## Sus scrofa NP_001231795.1 60S acidic ribosomal protein P2

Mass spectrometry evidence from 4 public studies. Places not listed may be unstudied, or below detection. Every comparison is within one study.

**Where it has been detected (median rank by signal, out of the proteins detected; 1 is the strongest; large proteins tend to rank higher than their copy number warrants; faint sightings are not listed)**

muscle satellite cells: no. 51 of 2700 (1 study)
mandibular alveolar bone: no. 55 of 400 (1 study)
maxillary alveolar bone: no. 59 of 430 (1 study)
skeletal muscle: no. 220 of 1800 (2 studies, 210 to 220)
skeletal muscle (upper arm): no. 210 of 1600 (1 study)
skeletal muscle (thigh): no. 220 of 1700 (1 study)
triceps brachii muscle: no. 270 of 950 (1 study)
heart: no. 340 of 1300 (2 studies, 270 to 420)
biceps femoris muscle: no. 310 of 910 (1 study)